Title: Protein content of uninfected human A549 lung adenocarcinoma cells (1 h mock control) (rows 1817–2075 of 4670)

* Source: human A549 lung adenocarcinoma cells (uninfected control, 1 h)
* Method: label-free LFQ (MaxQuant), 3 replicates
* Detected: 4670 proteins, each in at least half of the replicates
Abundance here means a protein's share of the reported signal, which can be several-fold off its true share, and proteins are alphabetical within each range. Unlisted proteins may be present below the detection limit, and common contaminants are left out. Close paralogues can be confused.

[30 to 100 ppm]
AATF; ACADSB; ACBD5; ADAM9; ADISSP; ADNP; AHCTF1; AK3; AKAP13; AKT2; ALDH3B1; ANAPC7; ANXA8L1/ANXA8; AP2S1; AQR; ARL2; ARPC5; ARRB1.
ASAH1; ASCC3; ATE1; ATL2; ATP1B3; ATP6V1H; ATXN2; AUP1; C9orf78; CARM1; CASK; CCDC86; CD63; CDC73; CDK11B/CDK11A; CELF1; CIAO1; CLIC4.
CLTA; COPS4; COPZ1; CRKL; CTNNBL1; CTPS2; CYP2S1; DCAF13; DDX41; DDX50; DDX52; DENR; DFFA; DHFR; DNAH8; DNAJC10; DNPEP; DRG2.
DYNLL1/DYNLL2; EBP; EDC3; EIF2B4; ELP3; ENOPH1; EP300; ERCC6L; ERH; EXOC5; EXOSC2; EXOSC3; FADS1; FAHD1; FAM114A1; FASTKD5; FBLL1; FBXO22.
FECH; FHL2; FHOD1; FKBP10; FN3KRP; FTO; GAPVD1; GBA1; GEMIN4; GFUS; GLB1; GLRX; GMPPB; GNA11; GNAI1; GNAI2; GNPNAT1; GOLGA4.
GRPEL1; GTF2F2; GTF3C5; HBS1L; HEBP1; HELLS; HGD; HINT2; HLTF; HMOX2; HTATSF1; IAH1; IFT25; IGFBP4; IST1; ITGA6; ITGB5; KDM3B.
KIF23; KIF2A; KIF4A; KPNA3; LIMCH1; LNPEP; LSM14A; LYAR; MAGT1; MAK16; MANF; MAP1LC3B/MAP1LC3B2; MBNL1; MFF; MIA3; MLPH; MPDU1; MRPL15.
MRPL4; MRPS23; MRPS30; MRPS31; MRPS35; MTHFD2; MTPN; NDRG3; NDUFB9; NDUFS4; NDUFS8; NEDD4; NIF3L1; NKRF; NME4; NOL9; NOP14; NOSIP.
NPC2; NQO2; NSA2; NUCKS1; NUFIP2; NUMB; OCIAD1; OSBPL8; PAF1; PAK4; PAPOLA; PAPSS1; PBDC1; PDCL3; PDE12; PFKFB3; PGM2L1; PGM3.
PHF6; PLCD3; PLOD1; PMPCA; POFUT1; POLR1C; PPAT; PPIL1; PPM1B; PPP2R5E; PPP4C; PPP4R3A; PRPF3; PSMD9; PSME4; PTMS; PTPA; PTPN12.
PUS1; PVR; PXN; PYCR2; PYCR3; QSOX2; RAB35; RAB5A; RANBP3; RBM10; RBM17; RCL1; REEP5; RFC2; RFC3; RHOT2; RPL22L1; RRP8.
RRP9; SACM1L; SCAMP1; SEC16A; SEC23B; SEL1L; SF3B4; SIPA1L3; SKIC2; SKIC3; SLC25A12; SLC38A2; SMAP; SMARCC1; SMARCE1; SNRPB2; SNX27; SPECC1.
SPTLC1; SRI; SRP9; SRPRA; SRSF11; STAG2; STAMBP; SULT2B1; SYNGR2; TES; THOC3; THOC6; THUMPD1; THUMPD3; TIGAR; TIMM23/TIMM23B; TK1; TMEM14C.
TOR1AIP2; TPD52L2; TRMT112; TSG101; TSNAX; TXNDC12; TXNDC9; UACA; UBAP2; UBE2I; UBE2K; UBXN1; UCK2; USP15; USP8; UTP18; VMP1; VRK1.
WASHC4; WDR5; WDR77; WDR82; XRCC1; YME1L1; YTHDC2.